# SPAPB1A10.06c (Putative ATP-dependent RNA helicase PB1A10.06c) in Schizosaccharomyces pombe [Q9HDY4]

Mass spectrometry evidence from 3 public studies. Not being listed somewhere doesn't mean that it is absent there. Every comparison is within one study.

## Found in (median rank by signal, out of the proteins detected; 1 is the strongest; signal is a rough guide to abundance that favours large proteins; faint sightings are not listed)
- cultured cells	no. 1400 of 3000 (2 studies, 1300 to 1500)

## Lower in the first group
- fission yeast p41-nmt1:slp1 cells grown in EMM | thiamine (4 h, slp1 repression) vs 0 h | 2.2x (n=4)
- fission yeast p41-nmt1:slp1 cells grown in EMM | thiamine (5 h, slp1 repression) vs 0 h | 2.6x (n=4)
- Schizosaccharomyces pombe whole-cell lysates | phosphate-free medium for 8 h vs before starvation | 1.3x
- Schizosaccharomyces pombe whole-cell lysates | phosphate-free medium for 12 h vs before starvation | 1.3x